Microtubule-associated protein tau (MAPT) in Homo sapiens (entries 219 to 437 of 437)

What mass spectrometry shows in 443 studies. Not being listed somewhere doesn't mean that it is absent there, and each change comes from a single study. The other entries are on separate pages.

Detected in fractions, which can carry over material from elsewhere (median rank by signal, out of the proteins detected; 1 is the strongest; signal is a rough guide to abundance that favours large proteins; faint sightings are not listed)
  retina, lysis buffer extract — no. 190 of 4400 (1 study)
  fetal cortex cerebroids, cellular CHAPS-soluble fraction — no. 150 of 2700 (1 study)
  white matter, extracellular vesicles — no. 180 of 3500 (1 study)
  retina, RIPA buffer extract — no. 240 of 4600 (1 study)
  cerebral cortex, synaptosomes — no. 110 of 840 (1 study)
  spinal cord, synaptoneurosomes — no. 320 of 5500 (1 study)
  middle frontal gyrus, membranes — no. 200 of 1700 (1 study)
  tumoroids, culture medium — no. 140 of 760 (1 study)
  substantia nigra pars compacta, neuromelanin granules — no. 210 of 1200 (1 study)
  cingulate gyrus, sarkosyl-insoluble fraction — no. 200 of 1100 (1 study)
  brain microvessels, microvessels — no. 300 of 1600 (1 study)
  subventricular zone, extracellular matrix — no. 210 of 700 (1 study)
  cerebral cortex, microvessels — no. 700 of 6100 (1 study)
  angular gyrus, Sarkosyl-soluble fraction — no. 600 of 4000 (1 study)
  neuroblastoma tumoroids, culture medium — no. 340 of 1200 (1 study)
  iPSC-derived cortical neurons, insoluble fraction — no. 730 of 3200 (1 study)
  neuroblastoma xenograft, plasma membrane — no. 1200 of 4400 (1 study)
  brain white matter, myelin — no. 1200 of 4600 (1 study)
  HBEC34-KT cells, culture medium — no. 1400 of 5000 (1 study)

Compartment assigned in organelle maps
  nucleus (UniProt gives cytoplasm and cytosol) — U2OS cells, Flp-In 293 cells
  microtubule cytoskeleton — HEK293 cells

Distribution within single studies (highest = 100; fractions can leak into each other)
  cortical neurons 100, induced pluripotent stem cells 1, neural progenitor cells 1
  G-361 cells 100, SH-4 cells 10, RPMI-7951 cells 4, A375 cells 3, down to SK-MEL-3 cells 2
  COR-L24 cells 100, TT cells 68, KYSE-270 cells 8
  subplate 100, spinal cord 80, striatum 57, cerebellar white matter 39, down to lateral ganglionic eminence 9
  HCT116 cells 100, HEK293T cells 51, U2OS cells 5, RPE1 cells 2
  MCF7 cells 100, Jurkat cells 55, NCI-H1975 cells 16, NCI-H2030 cells 15, down to LPS141 cells 6

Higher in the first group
  22Rv1 prostate cancer cells vs benign RWPE-1 cells, both in MEM — human 22Rv1 prostate cancer cells vs human RWPE-1 benign prostate epithelial cells — quantified only in 22Rv1 (n=3)
  PTGES3 CRISPRi knockdown vs control sgRNA — human 22Rv1 prostate cancer cells expressing CRISPRi — 1.6-fold (n=3)
  vemurafenib (24 h) vs untreated — human A375 melanoma cells — 1.9-fold (n=3)
  term vs second trimester gestation — extracellular vesicles isolated from human amniotic fluid — 1.9-fold (n=6)
  Alzheimer's disease vs age-matched controls — angular gyrus of human brain, sarkosyl-insoluble fraction — 3.8-fold (n=44)
  SARS-CoV-2 infection vs mock — primary human brain astrocytes cultured from healthy cortical tissue — 1.9-fold (n=3)
  HIV-1 and SARS-CoV-2 co-infection vs mock — primary human brain astrocytes cultured from healthy cortical tissue — 1.4-fold (n=3)
  3D culture vs 2D culture — human C3A hepatocellular carcinoma cells — 2-fold (n=3)
  day 43 vs day 0 of differentiation — human cerebral organoids derived from stem cells — 1.5-fold (n=4)
  day 70 vs day 0 of differentiation — human cerebral organoids derived from stem cells — 3.7-fold (n=4)
  day 120 vs day 0 of differentiation — human cerebral organoids derived from stem cells — 4-fold (n=4)
  neurons vs neural progenitor cells — cortical neurons differentiated from human induced pluripotent stem cells vs neural progenitor cells differentiated from human induced pluripotent stem cells — 820-fold (n=6)
  cortical organoids (IDMA medium) vs undifferentiated iPSCs — 10-week cortical organoids differentiated from human induced pluripotent stem cells vs human induced pluripotent stem cells (UCLiOO017-A-1 line) — quantified only in IDMA organoid (n=3)
  cortical organoids (BrainPhys medium) vs undifferentiated iPSCs — 10-week cortical organoids differentiated from human induced pluripotent stem cells vs human induced pluripotent stem cells (UCLiOO017-A-1 line) — quantified only in BrainPhys organoid (n=3)
  conversion into adipocyte-like cells vs non-converted fibroblasts — normal human dermal fibroblasts cultured in vitro — 7.2-fold (n=6)
  14 days of differentiation (PBS) vs undifferentiated — human neural stem cells differentiated in culture for 14 days vs human neural stem cells in culture — 35-fold (n=3)
  30 days of differentiation vs undifferentiated stem cells — human neocortex-derived neuroepithelial stem cell cultures — 13-fold (n=3)
  90 days of differentiation vs undifferentiated stem cells — human neocortex-derived neuroepithelial stem cell cultures — 21-fold (n=3)
  120 days of differentiation vs undifferentiated stem cells — human neocortex-derived neuroepithelial stem cell cultures — 49-fold (n=2)
  Alzheimer's disease vs healthy control — detergent-insoluble fraction of dorsolateral prefrontal cortex from human post-mortem brain — 29-fold (n=12)
  embryoid body differentiation vs undifferentiated stem cells — embryoid bodies differentiated from human H9 embryonic stem cells vs human H9 embryonic stem cells — 1.9-fold (n=3)
  embryoid body differentiation vs undifferentiated stem cells — embryoid bodies differentiated from human HS980 embryonic stem cells vs human HS980 embryonic stem cells — 1.4-fold (n=3)
  5 µM FRB44 vs untreated — patient-derived GNS166 glioma stem cells cultured as adherent neural stem cell cultures — 4.4-fold (n=4)
  5 µM FRB56 vs untreated — patient-derived GNS166 glioma stem cells cultured as adherent neural stem cell cultures — 4.5-fold (n=4)
  gefitinib-resistant HCC827/GR vs parental HCC827 — human HCC827 lung adenocarcinoma cells — quantified only in GR resistant (n=3)
  hypoxia (1% O2, 1 week) vs normoxia (21% O2) — human HEK293 wild-type cells — 1.5-fold (n=3)
  tangle-bearing neurons from Alzheimer's disease vs control neurons — laser-microdissected hippocampal neurons (CA1 and subiculum) from post-mortem human brain — 2.8-fold (n=11)
  PHLDA1 silencing vs control shRNA — human IMR-32 neuroblastoma cells stably transduced with shRNA lentivirus — 2.3-fold (n=5)
  Ngn2-induced neurons (18 days) vs hiPSCs — human hiPSC-derived Ngn2-induced neurons vs human hiPSCs — 930-fold (n=2)
  day 2 vs day 0 of neuronal differentiation — H9 human embryonic stem cells differentiating into induced neurons by NGN2 induction — 1.8-fold (n=2)
  day 4 vs day 0 of neuronal differentiation — H9 human embryonic stem cells differentiating into induced neurons by NGN2 induction — 2.2-fold (n=2)
  day 6 vs day 0 of neuronal differentiation — H9 human embryonic stem cells differentiating into induced neurons by NGN2 induction — 4.7-fold (n=2)
  day 8 vs day 0 of neuronal differentiation — H9 human embryonic stem cells differentiating into induced neurons by NGN2 induction — 12-fold (n=2); this study has 2 more such comparisons
  9 days of differentiation vs undifferentiated iPSCs — human iPSC-derived NGN2-induced glial-free excitatory neurons (igNeurons) differentiated from iPSCs — quantified only in Day 9 (n=3)
  day 15 vs day 9 of differentiation — human iPSC-derived NGN2-induced glial-free excitatory neurons (igNeurons) differentiated from iPSCs — 2.3-fold (n=3)
  day 40 neurons vs undifferentiated iPSCs — human iPSC-derived NGN2-induced glial-free excitatory neurons (igNeurons) differentiated from iPSCs — quantified only in Day 40 (n=3)
  day 7 of neuronal induction vs undifferentiated iPSCs — human iPSC-derived cells carrying doxycycline-inducible NGN2, cultured feeder-free — quantified only in Day 7 neurons (n=3)
  day 14 of neuronal induction vs undifferentiated iPSCs — human iPSC-derived cells carrying doxycycline-inducible NGN2, cultured feeder-free — quantified only in Day 14 neurons (n=3)
  day 3 of neuronal differentiation vs undifferentiated iPSCs — human KOLF2.1J iPSCs differentiated into neurons in culture — 3.6-fold (n=5)
  day 7 of neuronal differentiation vs undifferentiated iPSCs — human KOLF2.1J iPSCs differentiated into neurons in culture — 78-fold (n=5)
  day 10 of neuronal differentiation vs undifferentiated iPSCs — human KOLF2.1J iPSCs differentiated into neurons in culture — 280-fold (n=5)
  day 14 of neuronal differentiation vs undifferentiated iPSCs — human KOLF2.1J iPSCs differentiated into neurons in culture — 570-fold (n=5); this study has 2 more such comparisons
  day 5 vs day 0 of doxycycline-induced NGN3 differentiation — human NGN3-inducible iPSC-derived neurons (NGN3m line) differentiated in culture — quantified only in Day 5 (n=3)
  day 5 vs day 3 of doxycycline-induced NGN3 differentiation — human NGN3-inducible iPSC-derived neurons (NGN3m line) differentiated in culture — quantified only in Day 5 (n=3)
  LIN28A overexpression vs empty vector — human K562 cells stably transduced with a lentiviral vector — 1.6-fold (n=3)
  LNCaP prostate cancer cells vs benign RWPE-1 cells, both in MEM — human LNCaP prostate cancer cells vs human RWPE-1 benign prostate epithelial cells — quantified only in LNCaP (n=3)
  transformed M1B26 cells vs MCF10A cells — FACS-sorted green-labelled human M1B26 cells (transformed MCF10A derivative) vs FACS-sorted red-labelled human MCF10A breast epithelial cells — 1.7-fold (n=5)
  palbociclib (7 days) vs DMSO, in serum-containing medium — human MDA-MB-231 breast cancer cells — 1.5-fold (n=2)
  palbociclib (7 days) vs DMSO, serum-free medium for the last 24 h — human MDA-MB-231 breast cancer cells — 1.4-fold (n=3)
  differentiation time point 10 vs time point 1 — human iPSC-derived patterned motor neurons — 31-fold (n=2)
  3D neurosphere culture vs 2D monolayer culture — iPSC-derived neural stem cells from human donors — 2.4-fold (n=5)
  RMC-7977 (168 h) vs DMSO — human PANC-1 pancreatic cancer cells — 3.2-fold (n=3)
  PC3 prostate cancer cells vs benign RWPE-1 cells, both in MEM — human PC3 prostate cancer cells vs human RWPE-1 benign prostate epithelial cells — quantified only in PC3 (n=3)
  day 3 vs day 0 of neuronal induction, 2D culture — human ReNcell neural stem cells differentiated into neurons — 3.7-fold (n=2)
  day 8 vs day 0 of neuronal induction, 2D culture — human ReNcell neural stem cells differentiated into neurons — 13-fold (n=2)
  day 18 vs day 0 of neuronal induction, 2D culture — human ReNcell neural stem cells differentiated into neurons — 18-fold (n=2)
  day 8 vs day 0 of neuronal induction, 3D culture — human ReNcell neural stem cells differentiated into neurons — 4.7-fold (n=2)
  day 18 vs day 0 of neuronal induction, 3D culture — human ReNcell neural stem cells differentiated into neurons — 6.2-fold (n=2)
  CTCF degradation by IAA (24 h) vs untreated — human SEM B-cell acute lymphoblastic leukemia cells carrying an auxin-inducible degron on CTCF — 1.5-fold (n=3)
  CTCF degradation by IAA (48 h) vs untreated — human SEM B-cell acute lymphoblastic leukemia cells carrying an auxin-inducible degron on CTCF — 2-fold (n=3)
  differentiated vs undifferentiated, wild type — human SH-SY5Y neuroblastoma cells — 5.8-fold (n=3)
  FT671 vs DMSO, undifferentiated — human SH-SY5Y neuroblastoma cells — 4.2-fold (n=3)
  retinoic acid then retinoic acid plus TPA in 10% FBS for 6 days vs undifferentiated — human SH-SY5Y neuroblastoma cells — 1.6-fold (n=3)
  retinoic acid in 3% FBS for 6 days vs undifferentiated — human SH-SY5Y neuroblastoma cells — 1.7-fold (n=3)
  retinoic acid then retinoic acid plus TPA in 3% FBS for 6 days vs undifferentiated — human SH-SY5Y neuroblastoma cells — 2.1-fold (n=3)
  day 60 vs day 40 — intact dorsal forebrain-enriched telencephalic organoids grown from human H9 embryonic stem cells — 1.4-fold (n=3)
  day 90 vs day 60 — intact dorsal forebrain-enriched telencephalic organoids grown from human H9 embryonic stem cells — 1.9-fold (n=3)
  early-onset Alzheimer's disease vs age-matched cognitively unimpaired younger controls — post-mortem middle temporal lobe grey matter from human donors — 2.4-fold (n=11)
  late-onset Alzheimer's disease vs age-matched cognitively unimpaired older controls — post-mortem middle temporal lobe grey matter from human donors — 1.7-fold (n=31)

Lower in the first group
  adrenocortical tumour vs normal adrenal tissue — adrenal gland tissue from children — 1.8-fold (n=32)
  ancestral SARS-CoV-2 (7 days) vs not infected — human Calu-3 lung adenocarcinoma cells — 1.4-fold (n=3)
  alpha variant SARS-CoV-2 (7 days) vs not infected — human Calu-3 lung adenocarcinoma cells — 1.5-fold (n=3)
  doxycycline-induced EWSR1-FLI1 knockdown vs untreated — human CHLA-10 Ewing sarcoma cells with doxycycline-inducible EWSR1-FLI1 shRNA — 1.9-fold (n=3)
  FBL knockdown vs scrambled control, 96 h — cultured human cells — 2.1-fold (n=3)
  doxycycline-induced EWSR1-FLI1 knockdown vs untreated — human EW-1 Ewing sarcoma cells with doxycycline-inducible EWSR1-FLI1 shRNA — 1.5-fold (n=3)
  doxycycline-induced EWSR1-FLI1 knockdown vs untreated — human EW-22 Ewing sarcoma cells with doxycycline-inducible EWSR1-FLI1 shRNA — 1.6-fold (n=3)
  doxycycline-induced EWSR1-FLI1 knockdown vs untreated — human EW-7 Ewing sarcoma cells with doxycycline-inducible EWSR1-FLI1 shRNA — 1.6-fold (n=3)
  CSC-enriched spheroids in serum-free 3D culture vs adherent parental cells in serum-containing medium — human HCT116 colorectal cancer cells — 2.3-fold (n=3)
  ATP5F1B knockout vs wild type — human HEK293 cells — 1.6-fold (n=3)
  cPDS vs untreated — human HEK293T cells — 1.6-fold (n=5)
  MG132 vs DMSO in complete medium — human HEK293T cells — 2.2-fold (n=4)
  MLN4924 vs DMSO in complete medium — human HEK293T cells — 1.5-fold (n=4)
  MG132 vs DMSO in cysteine-free medium — human HEK293T cells — 2.1-fold (n=4)
  FAM134A/B/C, TEX264 and CCPG1 quintuple knockout vs wild type — day-12 induced neurons derived from human H9 embryonic stem cells — 1.4-fold (n=3)
  ATG12 knockout vs wild type — day-12 induced neurons derived from human H9 embryonic stem cells — 1.3-fold (n=3)
  passage 0 vs day 17 of differentiation — human induced pluripotent stem cells differentiated into keratinocytes in culture — 2.7-fold (n=5)
  HSV-1 (MOI 0.1, 5 days) vs mock infection — human iPSC-derived (KOLF2.1J) neurons differentiated for 21 days — 3.7-fold (n=3)
  HSV-1 (MOI 1, 5 days) vs mock infection — human iPSC-derived (KOLF2.1J) neurons differentiated for 21 days — 7.6-fold (n=3)
  chromophobe renal cell carcinoma tumour vs adjacent healthy kidney tissue — adjacent non-tumour kidney tissue from patients with chromophobe renal cell carcinoma — 5-fold (n=10)
  ovariectomy with vehicle vs intact mice with vehicle — MM134 human lobular carcinoma cell xenograft tumours grown intraductally in mouse mammary glands — 4.4-fold (n=5)
  co-culture with neural progenitor cells vs spheroids alone — human MCF-7 breast cancer cells FACS-sorted from 3D spheroids — 1.6-fold (n=4)
  doxycycline-induced EWSR1-FLI1 knockdown vs untreated — human MHH-ES-1 Ewing sarcoma cells with doxycycline-inducible EWSR1-FLI1 shRNA — 1.7-fold (n=3)
  KANSL2 overexpression vs empty-vector control — human NCI-H929 multiple myeloma cells — 1.6-fold (n=4)
  fragile X syndrome vs control — neurons differentiated from human pluripotent stem cells — 1.6-fold (n=4)
  doxycycline-induced EWSR1-FLI1 knockdown vs untreated — human RD-ES Ewing sarcoma cells with doxycycline-inducible EWSR1-FLI1 shRNA — 1.7-fold (n=3)
  rosiglitazone vs DMSO (8 days) — in vitro differentiated human SGBS adipocytes — 1.6-fold (n=3)
  10 µM TBBPA vs DMSO (8 days) — in vitro differentiated human SGBS adipocytes — 2.5-fold (n=4)
  10 µM TBBPS vs DMSO (8 days) — in vitro differentiated human SGBS adipocytes — 1.9-fold (n=4)
  10 µM TCBPA vs DMSO (8 days) — in vitro differentiated human SGBS adipocytes — 2.5-fold (n=4)
  10 µM TCBPS vs DMSO (8 days) — in vitro differentiated human SGBS adipocytes — 1.7-fold (n=4)
  heterozygous USP7 knockout vs wild type, differentiated — human SH-SY5Y neuroblastoma cells — 1.7-fold (n=3)
  differentiation for 10 days vs undifferentiated, wild type — human SH-SY5Y neuroblastoma cells — 2.4-fold (n=3)
  doxycycline-induced EWSR1-FLI1 knockdown vs untreated — human SK-ES-1 Ewing sarcoma cells with doxycycline-inducible EWSR1-FLI1 shRNA — 1.8-fold (n=3)
  2 days after wounding vs 1 day after wounding — full-thickness skin biopsies from leg wounds of healthy older adults — 2.2-fold (n=14)
  7 days after wounding vs 1 day after wounding — full-thickness skin biopsies from leg wounds of healthy older adults — 4.2-fold (n=14)

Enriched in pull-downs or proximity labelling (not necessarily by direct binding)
  nanoparticle set A enrichment vs no nanoparticles — human cerebrospinal fluid peptides in the flow-through of mixed-mode anion exchange glycopeptide enrichment — quantified only in Nanoparticle A (n=2)
  anti-pS65-Ub IP vs IgG isotype control IP — anti-ubiquitin-pS65 and control IgG immunoprecipitates from frontal cortex of Alzheimer's disease patients — 7.9-fold (n=5)
  TurboID-SCAPER pull-down vs untagged cells, both with combretastatin A4 — streptavidin pull-downs of biotinylated proteins from human Flp-In T-REx HEK293 cells — 2.4-fold (n=2)
  PSMA4-BirA* pull-down vs BirA* alone — streptavidin pull-downs from human HEK293T (Flp-In T-REx 293) cells with tetracycline-induced expression of the biotin ligase BirA*, grown with biotin — 2.7-fold (n=4)
  PSMC2-BirA* pull-down vs BirA* alone — streptavidin pull-downs from human HEK293T (Flp-In T-REx 293) cells with tetracycline-induced expression of the biotin ligase BirA*, grown with biotin — 4.7-fold (n=4)
  APEX2-HspB2 with equimolar HspB3 vs APEX2-NLS control — streptavidin pull-downs of biotinylated proteins from human HEK293T cells — 3.2-fold (n=2)
  split TurboID tau repeat domain proximity labeling vs mock transfection — streptavidin pull-downs of biotinylated proteins from human HEK293T cells — quantified only in split TurboID TauRD (n=6)
  FLAG-Tau V337M pull-down vs no-tag control — anti-FLAG pull-downs from human iPSC-derived neurons — 4.9-fold (n=8)
  FLAG-Tau P301L pull-down vs no-tag control — anti-FLAG pull-downs from human iPSC-derived neurons — 10-fold (n=5)
  BirA-0N4R-Tau vs BirA alone — streptavidin pull-downs of biotinylated proteins from human MAPT-knockout iPSC-derived glutamatergic neurons — quantified only in BirA-0N4R (n=3)

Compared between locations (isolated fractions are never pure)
  density fraction 4 (endo-lysosomal-enriched EVs) vs fraction 1 (plasma membrane-enriched EVs) — extracellular vesicles isolated by density gradient from postmortem brain tissue of individuals with Alzheimer's disease — 1.6-fold lower (n=8)
  membrane/organelle fraction vs cytosol, resting cells — Homo sapiens CD4+ T cells — 3.1-fold lower (n=3)
  isolated cerebral vessels vs bulk cortical tissue — cortical brain tissue of healthy adult humans — 28-fold lower (n=4)
  DCX-YFP positive vs negative cells, time point 2 — FACS-sorted cells from human cerebral organoids carrying a DCX-YFP reporter — 13-fold higher (n=3)
  HepG2 cells vs PH5CH hepatocytes — Homo sapiens — 1.8-fold lower (n=3)
  neurites vs somata, wild-type ZNF804A — Homo sapiens iPSC-derived cortical neurons — 2.1-fold higher (n=5)
  hSYN1::dTomato+ neurons vs SOX2::EGFP+ progenitors at day 40 — Homo sapiens — 4.5-fold higher (n=3)
  hSYN1::dTomato+ neurons vs SOX2::EGFP+ progenitors at day 60 — Homo sapiens — 4-fold higher (n=3)
  hSYN1::dTomato+ neurons vs SOX2::EGFP+ progenitors at day 90 — Homo sapiens — 2.9-fold higher (n=3)
  hSYN1::dTomato+ neurons vs SOX2::EGFP+ progenitors at day 120 — Homo sapiens — 3.4-fold higher (n=3)
  islets vs exocrine tissue, non-pregnant — Homo sapiens — 2.9-fold higher (n=6)
  spinal cord vs cerebral cortex — formalin-fixed paraffin-embedded mid-gestation human fetal brain tissue (14-16 gestational weeks) — 2.4-fold higher (n=6)

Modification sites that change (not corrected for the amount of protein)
  K628 acetylation (P10636): MS-275 (3 µM, 24 h) vs untreated — human HAP1 cells — 1.3-fold higher (n=3)
  K628 acetylation (P10636): catalytically inactive HDAC2 transgene vs wild type — human HAP1 cells — 1.9-fold higher (n=3)
  K628 acetylation (P10636): HDAC2 knockout with catalytically inactive HDAC2 vs wild type — human HAP1 cells — 2.5-fold higher (n=3)
  S428 phosphorylation (P10636): 10% serum (10 min) vs untreated — human BT-474 cells — 2-fold higher (n=4)
  S428 phosphorylation (P10636): cisplatin for 24 h vs untreated, V5 control cells — human OVCAR5 ovarian cancer cells — 2.5-fold higher (n=4)
  S428 phosphorylation (P10636): cisplatin for 24 h vs untreated, V5-CT45 cells — human OVCAR5 ovarian cancer cells — 2.5-fold higher (n=4)
  S438 phosphorylation (P10636): 10% serum (10 min) vs untreated — human ML-1 cells — 110-fold lower (n=4)
  S516 phosphorylation (P10636): MRTX1257 (24 h) vs DMSO — human MIA PaCa-2 pancreatic cancer cells — 1.3-fold higher (n=4)
  S516 phosphorylation (P10636): MRTX1257 (24 h) vs DMSO — human SW837 colorectal cancer cells — 1.3-fold higher (n=4)
  S516 phosphorylation (P10636): MRTX1257 (72 h) vs DMSO — human SW837 colorectal cancer cells — 1.6-fold higher (n=4)
  S519 phosphorylation (P10636): released vs naive — human G361 cells — 21-fold lower (n=3)
  S519 phosphorylation (P10636): cisplatin for 24 h vs untreated, V5-CT45 cells — human OVCAR5 ovarian cancer cells — 3.1-fold higher (n=4)
  S519 phosphorylation (P10636): 8 days vs 0 min of differentiation — human pluripotent stem cells differentiating into cerebral organoids — 3.8-fold higher (n=4)
  S519 phosphorylation (P10636): MRTX1257 (72 h) vs DMSO — human SW837 colorectal cancer cells — 1.7-fold higher (n=4)
  S531 phosphorylation (P10636): Salmonella infection for 2 h vs 30 min — human HCT116 cells — 1.6-fold lower (n=3)
  S531 phosphorylation (P10636): advanced heart failure vs non-failing control — left ventricle myocardium of adult humans — 3.4-fold lower (n=8)
  S531 phosphorylation (P10636): glucagon vs vehicle — human hepatocellular carcinoma cells, phosphopeptide-enriched — 8.7-fold higher (n=4)
  S531 phosphorylation (P10636): IGF-1 (10 nM, 15 min) vs unstimulated — human SH-SY5Y neuroblastoma cells, serum-starved for 4 h — 3.7-fold higher (n=6)
  S579 phosphorylation (P10636): SARS-CoV-2 infection (24 h) vs mock — human A549-ACE2 cells — 1.9-fold lower (n=3)
  S579 phosphorylation (P10636): Alzheimer's disease stages V-VI vs stages I-II — post-mortem entorhinal cortex of human brain — 29-fold higher (n=5)
  S579 phosphorylation (P10636): Salmonella infection (30 min) vs uninfected — human HCT116 cells — 1.7-fold lower (n=3)
  S579 phosphorylation (P10636): FGF4 (1 h) vs untreated — human MCF-7 breast cancer cells — 1.8-fold lower (n=3)
  S579 phosphorylation (P10636): cisplatin for 24 h vs untreated, V5 control cells — human OVCAR5 ovarian cancer cells — quantified only in V5 untreated (n=4)
  S579 phosphorylation (P10636): 8 days vs 0 min of differentiation — human pluripotent stem cells differentiating into cerebral organoids — 5.6-fold higher (n=4)
  S673 phosphorylation (P10636): 10% serum (10 min) vs untreated — human BT-474 cells — 1.7-fold lower (n=4)
  S673 phosphorylation (P10636): Salmonella infection (30 min) vs uninfected — human HCT116 cells — 2-fold lower (n=3)
  S673 phosphorylation (P10636): advanced heart failure vs non-failing control — left ventricle myocardium of adult humans — 1.9-fold lower (n=8)
  S673 phosphorylation (P10636): palbociclib-resistant vs palbociclib-sensitive, both LTED in oestrogen-deprived medium — human MCF7 breast cancer cells — 4.2-fold higher (n=3)
  S673 phosphorylation (P10636): IGF-1 (10 nM, 15 min) vs unstimulated — human SH-SY5Y neuroblastoma cells, serum-starved for 4 h — 1.8-fold lower (n=6)
  S673 phosphorylation (P10636): 1Ins analog (10 nM, 15 min) vs unstimulated — human SH-SY5Y neuroblastoma cells, serum-starved for 4 h — 2.3-fold lower (n=6)
  S713 phosphorylation (P10636): Alzheimer's disease stages V-VI vs stages I-II — post-mortem entorhinal cortex of human brain — 18-fold higher (n=5)
  S713 phosphorylation (P10636): activation for 6 h vs unstimulated — human Jurkat T cells — 1.7-fold lower (n=3)
  S713 phosphorylation (P10636): activation for 18 h vs unstimulated — human Jurkat T cells — 1.8-fold lower (n=3)
  S713 phosphorylation (P10636): cisplatin for 24 h vs untreated, V5-CT45 cells — human OVCAR5 ovarian cancer cells — 1.8-fold higher (n=4)
  S713 phosphorylation (P10636): 2 µM rosiglitazone vs solvent control — differentiated human SGBS adipocytes at day 12 — 15-fold higher (n=4)
  S713 phosphorylation (P10636): differentiated adipocytes (solvent) vs preadipocytes — differentiated human SGBS adipocytes at day 12 vs human SGBS preadipocytes — 6.8-fold higher (n=4)
  S713 phosphorylation (P10636): BYL719-resistant pools vs parental sensitive cells — human T47D breast cancer cells — 3.5-fold higher (n=3)
  S713 phosphorylation (P10636): 10 µM L41 (72 h) vs untreated — human U251 glioblastoma cells — 1.9-fold higher (n=4)
  S717 phosphorylation (P10636): CT45 siRNA vs control siRNA, untreated — human 59M ovarian cancer cells — 1.5-fold higher (n=4)
  S717 phosphorylation (P10636): Alzheimer's disease stages V-VI vs stages I-II — post-mortem entorhinal cortex of human brain — 27-fold higher (n=5)
  S717 phosphorylation (P10636): activation for 6 h vs unstimulated — human Jurkat T cells — 1.7-fold lower (n=3)
  S717 phosphorylation (P10636): activation for 18 h vs unstimulated — human Jurkat T cells — 1.8-fold lower (n=3)
  S717 phosphorylation (P10636): LB-100 (4 µM, 12 h) vs untreated — human SW-480 colorectal adenocarcinoma cells — 2-fold lower (n=4)
  S717 phosphorylation (P10636): BYL719-resistant pools vs parental sensitive cells — human T47D breast cancer cells — 3.1-fold higher (n=3)
  S717 phosphorylation (P10636): 10 µM L41 (72 h) vs untreated — human U251 glioblastoma cells — 1.9-fold higher (n=4)
  S717 phosphorylation (P10636): 10 µM ALGERNON (72 h) vs untreated — human U251 glioblastoma cells — 2.2-fold lower (n=4)
  S717 and/or S721 phosphorylation (P10636): 2 µM rosiglitazone vs solvent control — differentiated human SGBS adipocytes at day 12 — 16-fold higher (n=4)
  S717 and/or S721 phosphorylation (P10636): differentiated adipocytes (solvent) vs preadipocytes — differentiated human SGBS adipocytes at day 12 vs human SGBS preadipocytes — 6.5-fold higher (n=4)
  S721 phosphorylation (P10636): MitoQ vs untreated — human BE(2)-C MYCN-amplified neuroblastoma cells — quantified only in MitoQ (n=3)
  S721 phosphorylation (P10636): 8 days vs 0 min of differentiation — human pluripotent stem cells differentiating into cerebral organoids — 4.6-fold higher (n=4)
  S729 phosphorylation (P10636): cisplatin for 24 h vs untreated, V5 control cells — human OVCAR5 ovarian cancer cells — 2.3-fold higher (n=4)
  S733 phosphorylation (P10636): cisplatin for 24 h vs untreated, V5 control cells — human OVCAR5 ovarian cancer cells — 1.9-fold higher (n=4)
  T498 phosphorylation (P10636): Salmonella infection (30 min) vs uninfected — human HCT116 cells — 2.2-fold lower (n=3)
  T498 phosphorylation (P10636): Salmonella infection (2 h) vs uninfected — human HCT116 cells — 3.5-fold lower (n=3)
  T498 phosphorylation (P10636): 2 µM rosiglitazone vs solvent control — differentiated human SGBS adipocytes at day 12 — 7.8-fold higher (n=4)
  T498 phosphorylation (P10636): differentiated adipocytes (solvent) vs preadipocytes — differentiated human SGBS adipocytes at day 12 vs human SGBS preadipocytes — quantified only in solvent (n=4)
  T498 phosphorylation (P10636): LB-100 (4 µM, 12 h) vs untreated — human SW-480 colorectal adenocarcinoma cells — 1.5-fold higher (n=4)
  T522 phosphorylation (P10636): BYL719-resistant pools vs parental sensitive cells — human T47D breast cancer cells — 3.7-fold higher (n=3)
  T529 phosphorylation (P10636): Salmonella infection (2 h) vs uninfected — human HCT116 cells — 3.8-fold lower (n=3)
  T529 phosphorylation (P10636): Salmonella infection for 2 h vs 30 min — human HCT116 cells — 2.6-fold lower (n=3)
  T548 phosphorylation (P10636): activation for 18 h vs unstimulated — human Jurkat T cells — 1.7-fold lower (n=3)
  T548 phosphorylation (P10636): LB-100 (4 µM, 12 h) vs untreated — human SW-480 colorectal adenocarcinoma cells — 1.5-fold higher (n=4)
  T720 phosphorylation (P10636): Alzheimer's disease stages V-VI vs stages I-II — post-mortem entorhinal cortex of human brain — 25-fold higher (n=5)
  Y711 phosphorylation (P10636): cisplatin for 24 h vs untreated, V5-CT45 cells — human OVCAR5 ovarian cancer cells — 4.7-fold higher (n=4)
  Y711 phosphorylation (P10636): 1Ins analog (10 nM, 15 min) vs unstimulated — human SH-SY5Y neuroblastoma cells, serum-starved for 4 h — quantified only in 1Ins analog (n=6)